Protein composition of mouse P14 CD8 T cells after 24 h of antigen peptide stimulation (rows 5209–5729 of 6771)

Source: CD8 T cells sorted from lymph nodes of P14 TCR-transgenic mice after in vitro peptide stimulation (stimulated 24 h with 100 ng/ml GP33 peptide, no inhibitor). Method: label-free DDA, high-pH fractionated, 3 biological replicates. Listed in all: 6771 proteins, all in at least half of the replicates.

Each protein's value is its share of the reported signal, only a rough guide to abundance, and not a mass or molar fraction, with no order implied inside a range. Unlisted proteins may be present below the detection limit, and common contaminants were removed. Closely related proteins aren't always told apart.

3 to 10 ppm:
Gene	Name
Abcb8	Mitochondrial potassium channel ATP-binding subunit
Abcd1	ATP-binding cassette sub-family D member 1
Abhd15	Protein ABHD15
Abhd16a	Phosphatidylserine lipase ABHD16A
Abl1	Tyrosine-protein kinase ABL1
Acacb	Acetyl-CoA carboxylase 2
Acd	Adrenocortical dysplasia protein
Actr6	Actin-related protein 6
Adarb1	Double-stranded RNA-specific editase 1
Adat2	tRNA-specific adenosine deaminase 2
Adat3	Probable inactive tRNA-specific adenosine deaminase-like protein 3
Adcy7	Adenylate cyclase type 7
Afdn	Afadin
Aff3	AF4/FMR2 family member 3
Aida	Axin interactor, dorsalization-associated protein
Als2cl	ALS2 C-terminal-like protein
Ambra1	Activating molecule in BECN1-regulated autophagy protein 1
Ammecr1l	AMMECR1-like protein
Anapc10	Anaphase-promoting complex subunit 10
Ankrd10	Ankyrin repeat domain-containing protein 10
Ankrd12	Ankyrin repeat domain 12
Ankrd50	Ankyrin repeat domain 50
Ano10	Anoctamin-10
Apex2	DNA-(apurinic or apyrimidinic site) endonuclease 2
Arfgap3	ADP-ribosylation factor GTPase-activating protein 3
Arhgap18	Rho GTPase-activating protein 18
Arhgap26	Rho GTPase-activating protein 26
Arhgap5	Rho GTPase-activating protein 5
Arln	Sarcoplasmic/endoplasmic reticulum calcium ATPase regulator ARLN
Armh3	Armadillo-like helical domain-containing protein 3
Asf1b	Histone chaperone ASF1B
Atn1	Atrophin-1
Atp6v0a2	V-type proton ATPase 116 kDa subunit a 2
Bap1	Ubiquitin carboxyl-terminal hydrolase BAP1
Bckdha	2-oxoisovalerate dehydrogenase subunit alpha, mitochondrial
Bcr	Breakpoint cluster region protein
Bles03	UPF0696 protein C11orf68 homolog
Bltp2	Bridge-like lipid transfer protein family member 2
Blvrb	Flavin reductase (NADPH)
Bnip3	BCL2/adenovirus E1B 19 kDa protein-interacting protein 3
Bnip3l	BCL2/adenovirus E1B 19 kDa protein-interacting protein 3-like
Borcs6	BLOC-1-related complex subunit 6
C1galt1c1	C1GALT1-specific chaperone 1
C2cd5	C2 domain-containing protein 5
Camkk2	Calcium/calmodulin-dependent protein kinase kinase 2
Camsap2	Calmodulin-regulated spectrin-associated protein 2
Cant1	Soluble calcium-activated nucleotidase 1
Carhsp1	Calcium-regulated heat stable protein 1
Carnmt1	Carnosine N-methyltransferase
Ccdc174	Coiled-coil domain-containing protein 174
Ccdc77	Coiled-coil domain-containing protein 77
Ccdc82	Coiled-coil domain-containing protein 82
Ccdc90b	Coiled-coil domain-containing protein 90B, mitochondrial
Ccnd2	G1/S-specific cyclin-D2
Ccnd3	G1/S-specific cyclin-D3
Ccne1	G1/S-specific cyclin-E1
Ccnl1	Cyclin-L1
Ccp110	Centriolar coiled-coil protein of 110 kDa
Cd83	CD83 antigen
Cdan1	Codanin-1
Cdc7	Cell division cycle 7-related protein kinase
Cdk10	Cyclin-dependent kinase 10
Cdk8	Cyclin-dependent kinase 8
Cebpg	CCAAT/enhancer-binding protein gamma
Cenpk	Centromere protein K
Cenpq	Centromere protein Q
Cenpu	Centromere protein U
Cep41	Centrosomal protein of 41 kDa
Cep68	Centrosomal protein of 68 kDa
Cep76	Centrosomal protein of 76 kDa
Chdh	Choline dehydrogenase, mitochondrial
Chsy1	Chondroitin sulfate synthase 1
Cir1	Corepressor interacting with RBPJ 1
Clk1	Dual specificity protein kinase CLK1
Cmc2	COX assembly mitochondrial protein 2 homolog
Cnnm3	Metal transporter CNNM3
Cnot6	CCR4-NOT transcription complex subunit 6
Cog8	Conserved oligomeric Golgi complex subunit 8
Cox11	Cytochrome c oxidase assembly protein COX11, mitochondrial
Cox7a2l	Cytochrome c oxidase subunit 7A2-like, mitochondrial
Cpm	Carboxypeptidase M
Cradd	Death domain-containing protein CRADD
Crocc	Rootletin
Csrp2	Cysteine and glycine-rich protein 2
Ctsl	Procathepsin L
Cul7	Cullin-7
Dag1	Dystroglycan 1
Dcaf12	DDB1- and CUL4-associated factor 12
Dcaf5	DDB1- and CUL4-associated factor 5
Ddx59	Probable ATP-dependent RNA helicase DDX59
Dennd1a	DENN domain-containing protein 1A
Dennd1b	DENN domain-containing protein 1B
Dennd1c	DENN domain-containing protein 1C
Dgkh	Diacylglycerol kinase eta
Dhrs11	Dehydrogenase/reductase SDR family member 11
Dhx32	Putative pre-mRNA-splicing factor ATP-dependent RNA helicase DHX32
Dhx40	Probable ATP-dependent RNA helicase DHX40
Dhx57	Putative ATP-dependent RNA helicase DHX57
Diablo	Diablo IAP-binding mitochondrial protein
Dipk2a	Divergent protein kinase domain 2A
Dnaja4	DnaJ homolog subfamily A member 4
Dnajc16	DnaJ homolog subfamily C member 16
Dock5	Dedicator of cytokinesis protein 5
Dok2	Docking protein 2
Dop1a	Protein DOP1A
Dpcd	Protein DPCD
Dus4l	tRNA-dihydrouridine(20a/20b) synthase [NAD(P)+]-like
Dxo	Decapping and exoribonuclease protein
E2f3	Transcription factor E2F3
Eaf1	ELL-associated factor 1
Ece1	Endothelin-converting enzyme 1
Edem3	ER degradation-enhancing alpha-mannosidase-like protein 3
Eef2kmt	Protein-lysine N-methyltransferase EEF2KMT
Ehbp1l1	EH domain-binding protein 1-like protein 1
Elf4	ETS-related transcription factor Elf-4
Emc6	ER membrane protein complex subunit 6
Epc1	Enhancer of polycomb homolog 1
Epg5	Ectopic P granules protein 5 homolog
Erlec1	Endoplasmic reticulum lectin 1
Erlin1	Erlin-1
Esco1	N-acetyltransferase ESCO1
Exoc6b	Exocyst complex component 6B
Ext2	Exostosin-2
Fahd1	Oxaloacetate tautomerase FAHD1, mitochondrial
Fahd2a	Oxaloacetate tautomerase Fahd2a, mitochondrial
Fam117b	Protein FAM117B
Fam118a	Protein FAM118A
Fam133b	Protein FAM133B
Fam185a	Protein FAM185A
Fam241a	Uncharacterized protein FAM241A
Fbxl8	F-box/LRR-repeat protein 8
Fbxo28	F-box only protein 28
Fbxw8	F-box/WD repeat-containing protein 8
Fcho2	F-BAR domain only protein 2
Fcsk	L-fucose kinase
Fhl2	Four and a half LIM domains protein 2
Fiz1	Flt3-interacting zinc finger protein 1
Flvcr1	Choline/ethanolamine transporter FLVCR1
Fndc3a	Fibronectin type-III domain-containing protein 3A
Foxo3	Forkhead box protein O3
Foxred1	FAD-dependent oxidoreductase domain-containing protein 1
Fuca1	Tissue alpha-L-fucosidase
G6pc3	Glucose-6-phosphatase 3
Gan	Gigaxonin
Gatad1	GATA zinc finger domain-containing protein 1
Gemin7	Gem-associated protein 7
Gfi1	Zinc finger protein Gfi-1
Ggh	Gamma-glutamyl hydrolase
Ggt1	Glutathione hydrolase 1 proenzyme
Gimap6	GTPase IMAP family member 6
Gla	Alpha-galactosidase A
Glrx2	Glutaredoxin-2, mitochondrial
Gnaq	Guanine nucleotide-binding protein G(q) subunit alpha
Gnptab	N-acetylglucosamine-1-phosphotransferase subunits alpha/beta
Gnptg	N-acetylglucosamine-1-phosphotransferase subunit gamma
Golga1	Golgin subfamily A member 1
Golim4	Golgi integral membrane protein 4
Golt1b	Vesicle transport protein GOT1B
Gosr2	Golgi SNAP receptor complex member 2
Gpn2	GPN-loop GTPase 2
Gpr107	Protein GPR107
Gpr171	G-protein coupled receptor 171
Gpt2	Alanine aminotransferase 2
Gramd2b	GRAM domain-containing protein 2B
Grpel2	GrpE protein homolog 2, mitochondrial
Gtf3a	Transcription factor IIIA
Gtpbp8	GTP-binding protein 8
Gypc	Glycophorin-C
H2-Q8	H-2 class I histocompatibility antigen, Q8 alpha chain
Hcfc2	Host cell factor 2
Helq	Helicase POLQ-like
Hif1an	Hypoxia-inducible factor 1-alpha inhibitor
Hmg20b	SWI/SNF-related matrix-associated actin-dependent regulator of chromatin subfamily E member 1-related
Hmgn1	Non-histone chromosomal protein HMG-14
Hmgn2	Non-histone chromosomal protein HMG-17
Hmgxb3	HMG box domain containing 3
Hps3	BLOC-2 complex member HPS3
Hps5	BLOC-2 complex member HPS5
Hrob	Homologous recombination OB-fold protein
Hs1bp3	HCLS1-binding protein 3
Hs2st1	Heparan sulfate 2-O-sulfotransferase 1
Hspa13	Heat shock 70 kDa protein 13
Ifit3	Interferon-induced protein with tetratricopeptide repeats 3
Ift22	Intraflagellar transport protein 22 homolog
Ift80	Intraflagellar transport protein 80 homolog
Ikbke	Inhibitor of nuclear factor kappa-B kinase subunit epsilon
Il12rb2	Interleukin-12 receptor subunit beta-2
Il4r	Interleukin-4 receptor subunit alpha
Ing1	Inhibitor of growth protein 1
Ino80b	INO80 complex subunit B
Ino80e	INO80 complex subunit E
Ints15	Integrator complex subunit 15
Irgq	Immunity-related GTPase family Q protein
Itfg1	T-cell immunomodulatory protein
Itga5	Integrin alpha-5
Itgb1bp1	Integrin beta-1-binding protein 1
Itpk1	Inositol-tetrakisphosphate 1-kinase
Itpkc	Inositol-trisphosphate 3-kinase C
Jakmip1	Janus kinase and microtubule-interacting protein 1
Jpt1	Jupiter microtubule associated homolog 1
Jpt2	Jupiter microtubule associated homolog 2
Kansl2	KAT8 regulatory NSL complex subunit 2
Kat2a	Histone acetyltransferase KAT2A
Kbtbd4	Kelch repeat and BTB domain-containing protein 4
Kcmf1	E3 ubiquitin-protein ligase KCMF1
Kiaa2013	Uncharacterized protein KIAA2013
Kif18a	Kinesin-like protein KIF18A
Klc4	Kinesin light chain 4
Kptn	KICSTOR complex protein kaptin
Lat	Linker for activation of T-cells family member 1
Lats1	Serine/threonine-protein kinase LATS1
Lilrb4a	Leukocyte immunoglobulin-like receptor subfamily B member 4A
Lipt1	Lipoyl amidotransferase LIPT1, mitochondrial
Lpin1	Phosphatidate phosphatase LPIN1
Lrrc8d	Volume-regulated anion channel subunit LRRC8D
Luzp1	Leucine zipper protein 1
Lxn	Latexin
Maco1	Macoilin
Mad2l1bp	MAD2L1-binding protein
Man1b1	Endoplasmic reticulum mannosyl-oligosaccharide 1,2-alpha-mannosidase
Map2k5	Dual specificity mitogen-activated protein kinase kinase 5
Map2k6	Dual specificity mitogen-activated protein kinase kinase 6
Mapk7	Mitogen-activated protein kinase 7
Mapkap1	Target of rapamycin complex 2 subunit MAPKAP1
Mapkapk5	MAP kinase-activated protein kinase 5
Mastl	Serine/threonine-protein kinase greatwall
Mcur1	Mitochondrial calcium uniporter regulator 1
Med6	Mediator of RNA polymerase II transcription subunit 6
Mis18bp1	Mis18-binding protein 1
Mknk1	MAP kinase-interacting serine/threonine-protein kinase 1
Mlst8	Target of rapamycin complex subunit LST8
Mlycd	Malonyl-CoA decarboxylase, mitochondrial
Mmab	Corrinoid adenosyltransferase MMAB
Mpp7	MAGUK p55 subfamily member 7
Mrm1	rRNA methyltransferase 1, mitochondrial
Mrpl17	Large ribosomal subunit protein bL17m
Mrpl50	Large ribosomal subunit protein mL50
Mrps18b	Small ribosomal subunit protein mS40
Msantd2	Myb/SANT-like DNA-binding domain-containing protein 2
Mtch1	Mitochondrial carrier homolog 1
Mthfs	5-formyltetrahydrofolate cyclo-ligase
Mtrf1l	Peptide chain release factor 1-like, mitochondrial
Mtrfr	Mitochondrial translation release factor in rescue
Mtss1	Protein MTSS 1
Mvb12b	Multivesicular body subunit 12B
Myc	Myc proto-oncogene protein
Myh10	Myosin-10
Myo1f	Unconventional myosin-If
Nabp2	SOSS complex subunit B1
Naga	Alpha-N-acetylgalactosaminidase
Nagpa	N-acetylglucosamine-1-phosphodiester alpha-N-acetylglucosaminidase
Ncf4	Neutrophil cytosol factor 4
Ndor1	NADPH-dependent diflavin oxidoreductase 1
Ndufab1	Acyl carrier protein, mitochondrial
Ndufaf3	NADH dehydrogenase [ubiquinone] 1 alpha subcomplex assembly factor 3
Ndufaf5	Arginine-hydroxylase NDUFAF5, mitochondrial
Ndufb8	NADH dehydrogenase [ubiquinone] 1 beta subcomplex subunit 8, mitochondrial
Nf2	Merlin
Nfkbie	NF-kappa-B inhibitor epsilon
Nfxl1	Nuclear transcription factor, X-box binding-like 1
Nhlrc3	NHL repeat-containing protein 3
Nkiras2	NF-kappa-B inhibitor-interacting Ras-like protein 2
Nme4	Nucleoside diphosphate kinase, mitochondrial
Nopchap1	NOP protein chaperone 1
Nrbf2	Nuclear receptor-binding factor 2
Nsl1	Kinetochore-associated protein NSL1 homolog
Nucb2	Nucleobindin-2
Nudt19	Acyl-coenzyme A diphosphatase NUDT19
Numb	Protein numb homolog
Nup42	Nucleoporin NUP42
Ofd1	Centriole and centriolar satellite protein OFD1
Osbpl3	Oxysterol-binding protein-related protein 3
Osbpl5	Oxysterol-binding protein-related protein 5
Ovca2	Esterase OVCA2
Patj	InaD-like protein
Pcbd2	Pterin-4-alpha-carbinolamine dehydratase 2
Pcbp3	Poly(rC)-binding protein 3
Pde7a	High affinity 3',5'-cyclic-AMP phosphodiesterase 7A
Pdss1	All trans-polyprenyl-diphosphate synthase PDSS1
Pecam1	Platelet endothelial cell adhesion molecule
Pex13	Peroxisomal membrane protein PEX13
Pex7	Peroxisomal targeting signal 2 receptor
Pfdn6	Prefoldin subunit 6
Pfkfb2	6-phosphofructo-2-kinase/fructose-2,6-bisphosphatase 2
Pggt1b	Geranylgeranyl transferase type-1 subunit beta
Pgpep1	Pyroglutamyl-peptidase 1
Phactr4	Phosphatase and actin regulator 4
Phf12	PHD finger protein 12
Phf20l1	PHD finger protein 20-like protein 1
Phlpp1	PH domain leucine-rich repeat-containing protein phosphatase 1
Pik3cg	Phosphatidylinositol 4,5-bisphosphate 3-kinase catalytic subunit gamma isoform
Pknox1	Homeobox protein PKNOX1
Pkp4	Plakophilin-4
Plaat3	Phospholipase A and acyltransferase 3
Plaur	Urokinase plasminogen activator surface receptor
Plekha1	Pleckstrin homology domain-containing family A member 1
Plekho2	Pleckstrin homology domain-containing family O member 2
Plod2	Procollagen-lysine,2-oxoglutarate 5-dioxygenase 2
Plscr3	Phospholipid scramblase 3
Poc5	Centrosomal protein POC5
Polg	DNA polymerase subunit gamma-1
Polh	DNA polymerase eta
Polm	DNA-directed DNA/RNA polymerase mu
Polr2l	DNA-directed RNA polymerases I, II, and III subunit RPABC5
Pphln1	Periphilin-1
Ppp1r16b	Protein phosphatase 1 regulatory inhibitor subunit 16B
Ppp2r3c	Serine/threonine-protein phosphatase 2A regulatory subunit B'' subunit gamma
Pptc7	Protein phosphatase PTC7 homolog
Prelid3b	PRELI domain containing protein 3B
Prkci	Protein kinase C iota type
Prkd3	Serine/threonine-protein kinase D3
Prmt6	Protein arginine N-methyltransferase 6
Pxk	PX domain-containing protein kinase-like protein
Q3TEI4	Uncharacterized protein C15orf39 homolog
Q5XFZ0	UPF0711 protein C18orf21 homolog
Q8K039	Uncharacterized protein KIAA1143 homolog
R3hdm4	R3H domain-containing protein 4
Rab24	Ras-related protein Rab-24
Rad51d	DNA repair protein RAD51 homolog 4
Rad54b	DNA repair and recombination protein RAD54B
Ranbp10	Ran-binding protein 10
Rbbp8	DNA endonuclease RBBP8
Rbm48	RNA-binding protein 48
Rbms1	RNA-binding motif, single-stranded-interacting protein 1
Rcbtb1	RCC1 and BTB domain-containing protein 1
Rchy1	RING finger and CHY zinc finger domain-containing protein 1
Rcor2	REST corepressor 2
Retreg3	Reticulophagy regulator 3
Rfwd3	E3 ubiquitin-protein ligase RFWD3
Rfx5	DNA-binding protein Rfx5
Rfx7	DNA-binding protein RFX7
Rlf	Rearranged L-myc fusion sequence
Rlim	E3 ubiquitin-protein ligase RLIM
Rnf14	E3 ubiquitin-protein ligase RNF14
Rnf169	E3 ubiquitin-protein ligase RNF169
Rnf181	E3 ubiquitin-protein ligase RNF181
Rnf6	E3 ubiquitin-protein ligase RNF6
Rnf7	RING-box protein 2
Rp2	Protein XRP2
Rps6kc1	Ribosomal protein S6 kinase delta-1
Rpusd4	Pseudouridylate synthase RPUSD4, mitochondrial
Rreb1	Ras-responsive element-binding protein 1
Runx2	Runt-related transcription factor 2
Samd4b	Protein Smaug homolog 2
Samd9l	Sterile alpha motif domain-containing protein 9-like
Scamp1	Secretory carrier-associated membrane protein 1
Scamp4	Secretory carrier-associated membrane protein 4
Scd2	Stearoyl-CoA desaturase 2
Secisbp2l	Selenocysteine insertion sequence-binding protein 2-like
Senp6	Sentrin-specific protease 6
Serpine1	Plasminogen activator inhibitor 1
Sgo1	Shugoshin 1
Sh2d3c	SH2 domain-containing protein 3C
Shfl	Shiftless antiviral inhibitor of ribosomal frameshifting protein homolog
Sidt2	SID1 transmembrane family member 2
Sigmar1	Sigma non-opioid intracellular receptor 1
Sipa1l1	Signal-induced proliferation-associated 1-like protein 1
Ska1	SKA complex subunit 1
Slc12a4	Solute carrier family 12 member 4
Slc29a3	Equilibrative nucleoside transporter 3
Slc30a5	Proton-coupled zinc antiporter SLC30A5
Slc38a10	Solute carrier family 38 member 10
Slfn9	Schlafen family member 9
Smad1	Mothers against decapentaplegic homolog 1
Smg5	Nonsense-mediated mRNA decay factor SMG5
Snapc3	snRNA-activating protein complex subunit 3
Snrnp27	U4/U6.U5 small nuclear ribonucleoprotein 27 kDa protein
Sntb1	Beta-1-syntrophin
Sp3	Transcription factor Sp3
Sp4	Transcription factor Sp4
Specc1l	Cytospin-A
Sqor	Sulfide:quinone oxidoreductase, mitochondrial
St6gal1	Beta-galactoside alpha-2,6-sialyltransferase 1
St7	Suppressor of tumorigenicity 7 protein
Stard3	StAR-related lipid transfer protein 3
Strada	STE20-related kinase adapter protein alpha
Stx17	Syntaxin-17
Sugp2	SURP and G-patch domain-containing protein 2
Syap1	Synapse-associated protein 1
Syk	Tyrosine-protein kinase SYK
Szrd1	SUZ RNA-binding domain-containing
Tab2	TGF-beta-activated kinase 1 and MAP3K7-binding protein 2
Taf3	Transcription initiation factor TFIID subunit 3
Taok1	Serine/threonine-protein kinase TAO1
Tars3	Threonine--tRNA ligase 2, cytoplasmic
Tbc1d2b	TBC1 domain family member 2B
Tbc1d31	TBC1 domain family member 31
Tbc1d7	TBC1 domain family member 7
Tbrg1	Transforming growth factor beta regulator 1
Tceanc2	Transcription elongation factor A N-terminal and central domain-containing protein 2
Tdg	G/T mismatch-specific thymine DNA glycosylase
Tet2	Methylcytosine dioxygenase TET2
Tex2	Testis-expressed protein 2
Timm13	Mitochondrial import inner membrane translocase subunit Tim13
Timm22	Mitochondrial import inner membrane translocase subunit Tim22
Tjap1	Tight junction-associated protein 1
Tmco6	Transmembrane and coiled-coil domain-containing protein 6
Tmem126b	Complex I assembly factor TMEM126B, mitochondrial
Tmem131l	Transmembrane protein 131-like
Tmem167a	Protein kish-A
Tmem192	Transmembrane protein 192
Tmem245	Transmembrane protein 245
Tmem9b	Transmembrane protein 9B
Tollip	Toll-interacting protein
Top3a	DNA topoisomerase 3-alpha
Traf3	TNF receptor-associated factor 3
Traf5	TNF receptor-associated factor 5
Trafd1	TRAF-type zinc finger domain-containing protein 1
Traip	E3 ubiquitin-protein ligase TRAIP
Trappc2	Trafficking protein particle complex subunit 2
Trim24	Transcription intermediary factor 1-alpha
Trim35	E3 ubiquitin-protein ligase TRIM35
Trim59	Tripartite motif-containing protein 59
Triobp	TRIO and F-actin-binding protein
Tspan14	Tetraspanin-14
Ttc13	Tetratricopeptide repeat domain 13
Ttc7a	Tetratricopeptide repeat protein 7A
Tulp3	Tubby-related protein 3
Tyk2	Non-receptor tyrosine-protein kinase TYK2
Tyw3	tRNA wybutosine-synthesizing protein 3 homolog
Ubac1	Ubiquitin-associated domain-containing protein 1
Ube2c	Ubiquitin-conjugating enzyme E2 C
Ube2j2	Ubiquitin-conjugating enzyme E2 J2
Ube2r2	Ubiquitin-conjugating enzyme E2 R2
Ubl4a	Ubiquitin-like protein 4A
Ubqln2	Ubiquilin-2
Ubxn11	UBX domain-containing protein 11
Ubxn2a	UBX domain-containing protein 2A
Ucp2	Dicarboxylate carrier UCP2
Uqcrh	Cytochrome b-c1 complex subunit 6, mitochondrial
Urgcp	Up-regulator of cell proliferation
Usf1	Upstream stimulatory factor 1
Usp30	Ubiquitin carboxyl-terminal hydrolase 30
Utp14b	U3 small nucleolar RNA-associated protein 14 homolog B
Vamp2	Vesicle-associated membrane protein 2
Vcpkmt	Protein N-lysine methyltransferase METTL21D
Vma21	Vacuolar ATPase assembly integral membrane protein Vma21
Vti1a	Vesicle transport through interaction with t-SNAREs homolog 1A
Wbp2	WW domain-binding protein 2
Wdr41	WD repeat-containing protein 41
Wdr45	WD repeat domain phosphoinositide-interacting protein 4
Wdr45b	WD repeat domain phosphoinositide-interacting protein 3
Whr1	Winged helix repair factor 1
Wrn	Bifunctional 3'-5' exonuclease/ATP-dependent helicase WRN
Wwox	WW domain-containing oxidoreductase
Yipf3	Protein YIPF3
Zc3h10	Zinc finger CCCH domain-containing protein 10
Zcchc2	Zinc finger CCHC domain-containing protein 2
Zdhhc3	Palmitoyltransferase ZDHHC3
Zfand1	AN1-type zinc finger protein 1
Zfp2	Zinc finger protein ZFP2
Zfp36l1	mRNA decay activator protein ZFP36L1
Zfp809	Zinc finger protein 809
Zfp91	E3 ubiquitin-protein ligase ZFP91
Zfyve19	Abscission/NoCut checkpoint regulator
Znf451	E3 SUMO-protein ligase ZNF451
Znf511	Zinc finger protein 511
Znf771	Zinc finger protein 771
Zrsr2	U2 small nuclear ribonucleoprotein auxiliary factor 35 kDa subunit-related protein 2
Zzz3	ZZ-type zinc finger-containing protein 3

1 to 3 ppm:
Gene	Name
Abhd18	Protein ABHD18
Alb	Albumin
Atp5pf	ATP synthase peripheral stalk subunit F6, mitochondrial
Atp7a	Copper-transporting ATPase 1
Bahd1	Bromo adjacent homology domain-containing 1 protein
Brms1l	Breast cancer metastasis-suppressor 1-like protein
Ccdc71l	Coiled-coil domain containing 71 like
Ccny	Cyclin-Y
Cdc42se2	CDC42 small effector protein 2
Chd9	Chromodomain-helicase-DNA-binding protein 9
Cish	Cytokine-inducible SH2-containing protein
Dhdds	Dehydrodolichyl diphosphate synthase complex subunit Dhdds
Dhx58	ATP-dependent RNA helicase DHX58
Dtwd1	tRNA-uridine aminocarboxypropyltransferase 1
Edem1	ER degradation-enhancing alpha-mannosidase-like protein 1
Fam76a	Protein FAM76A
Fbxo42	F-box only protein 42
Fem1aa/Fem1al	Protein fem-1 homolog A-A
Gpatch11	G patch domain-containing protein 11
Gse1	Genetic suppressor element 1
Jmy	Junction-mediating and -regulatory protein
Kdm8	Bifunctional peptidase and arginyl-hydroxylase JMJD5
Klf16	Krueppel-like factor 16
Lpcat1	Lysophosphatidylcholine acyltransferase 1
Lztr1	Leucine-zipper-like transcriptional regulator 1
Mbnl2	Muscleblind-like protein 2
Ndufv3	NADH dehydrogenase [ubiquinone] flavoprotein 3, mitochondrial
Neil1	Endonuclease 8-like 1
Net1	Neuroepithelial cell-transforming gene 1 protein
Panx1	Pannexin-1
Pik3ca	Phosphatidylinositol 4,5-bisphosphate 3-kinase catalytic subunit alpha isoform
Pkmyt1	Membrane-associated tyrosine- and threonine-specific cdc2-inhibitory kinase
Pomp	Proteasome maturation protein
Ppp3cc	Serine/threonine-protein phosphatase 2B catalytic subunit gamma isoform
Pprc1	Peroxisome proliferator-activated receptor gamma coactivator-related protein 1
Pstk	L-seryl-tRNA(Sec) kinase
R3hdm2	R3H domain-containing protein 2
Rasal1	RasGAP-activating-like protein 1
Rbm4b	RNA-binding protein 4B
Reep3	Receptor expression-enhancing protein 3
Rexo1	RNA exonuclease 1 homolog
Runx1	Runt-related transcription factor 1
Slc20a1	Sodium-dependent phosphate transporter 1
Slc28a2	Sodium/nucleoside cotransporter 2
Slc39a14	Metal cation symporter ZIP14
Slc4a2	Anion exchange protein 2
Spag5	Sperm-associated antigen 5
Tbck	TBC domain-containing protein kinase-like protein
Tgoln1/Tgoln2	Trans-Golgi network integral membrane protein 1
Thtpa	Thiamine-triphosphatase
Tle4	Transducin-like enhancer protein 4
Tmub2	Transmembrane and ubiquitin-like domain-containing protein 2
Tnrc6c	Trinucleotide repeat-containing gene 6C protein
Tob2	Protein Tob2
Top1mt	DNA topoisomerase I, mitochondrial
Trdmt1	tRNA (cytosine(38)-C(5))-methyltransferase
Usp45	Ubiquitin carboxyl-terminal hydrolase 45
Wdtc1	WD and tetratricopeptide repeats protein 1
Zcchc4	rRNA N(6)-adenosine-methyltransferase ZCCHC4
Zfpl1	Zinc finger protein-like 1
Znf654	Zinc finger protein 654